**Drosophila melanogaster glo (AT27789p)**

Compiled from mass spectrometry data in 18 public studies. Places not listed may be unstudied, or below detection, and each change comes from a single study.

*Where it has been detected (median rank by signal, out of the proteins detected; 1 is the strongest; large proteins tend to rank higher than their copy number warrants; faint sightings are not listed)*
* testis  no. 570 of 5700 (1 study)
* S2 cells (Drosophila melanogaster with Cricket paralysis virus)  no. 350 of 1400 (1 study)
* S2 cells  no. 360 of 1400 (1 study)
* head  no. 960 of 5300 (3 studies, 470 to 1400)
* S2R+ cells  no. 880 of 4200 (1 study)
* prepupa  no. 1300 of 6900 (1 study)
* whole body  no. 1200 of 4900 (2 studies, 1100 to 1400)
* male accessory gland  no. 950 of 1600 (1 study)
* larva  no. 1700 of 5100 (2 studies, 1600 to 1800)
* midgut  no. 1300 of 2400 (1 study)
* embryo  no. 1100 of 1600 (1 study)

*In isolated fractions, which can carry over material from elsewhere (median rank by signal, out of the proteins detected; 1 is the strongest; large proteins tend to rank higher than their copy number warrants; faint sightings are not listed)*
* L2-4 cells, soluble nuclear extract  no. 250 of 3800 (1 study)
* L2-4 cells, chromatin  no. 270 of 3400 (1 study)
* embryo, nucleus  no. 450 of 3600 (1 study)
* L2-4 cells, cytoplasm  no. 500 of 3300 (1 study)
* L2-4 cells, membranes  no. 560 of 3900 (1 study)
* Kc167 cells, nucleus  no. 590 of 3600 (1 study)
* brain, mitochondria  no. 530 of 2000 (1 study)
* L2-4 cells, final pellet  no. 750 of 3300 (1 study)

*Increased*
* dissected guts of adult female Drosophila melanogaster | P. entomophila infection (16 h) vs uninfected | 1.6x (n=5)

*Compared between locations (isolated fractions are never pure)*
* Drosophila melanogaster | jump muscle vs flight muscle | 1.5x higher (n=2)